== Os04g0598200 – Os04g0598200 protein in Oryza sativa ==

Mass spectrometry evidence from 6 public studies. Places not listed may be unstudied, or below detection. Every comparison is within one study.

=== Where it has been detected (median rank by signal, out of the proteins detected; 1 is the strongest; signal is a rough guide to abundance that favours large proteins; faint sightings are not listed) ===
- cultured cells  rank 79 of 1900 (1 study)
- seed  rank 150 of 6000 (1 study)
- leaf  rank 450 of 7700 (4 studies, 250 to 1500)

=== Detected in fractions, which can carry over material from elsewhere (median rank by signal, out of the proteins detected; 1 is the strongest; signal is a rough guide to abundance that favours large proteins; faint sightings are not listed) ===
- mature grain, starch granules  rank 180 of 1200 (1 study)

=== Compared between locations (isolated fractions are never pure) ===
- seed vs leaf [Oryza sativa]: 3.9× higher (n=3)